Title: Drosophila melanogaster Usp16-45 – Ubiquitin carboxyl-terminal hydrolase 16/45 [Q9W4C3]

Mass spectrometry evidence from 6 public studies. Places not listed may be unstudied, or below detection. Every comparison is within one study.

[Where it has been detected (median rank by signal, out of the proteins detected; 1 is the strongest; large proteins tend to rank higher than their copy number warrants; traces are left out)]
  larva; #490 of 5000 (1 study)
  prepupa; #900 of 6900 (1 study)
  testis; #1900 of 5700 (1 study)
  preblastoderm embryo extract; #1700 of 2500 (1 study)
  S2R+ cells; #2400 of 4200 (1 study)

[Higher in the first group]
  P. entomophila infection (6 h) vs uninfected — dissected guts of adult male Drosophila melanogaster — 1.6× (n=5)

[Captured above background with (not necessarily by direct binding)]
  Armi wild-type IP vs control IP — immunoprecipitates from DTME-crosslinked ovaries of Drosophila melanogaster — 4.1× (n=3)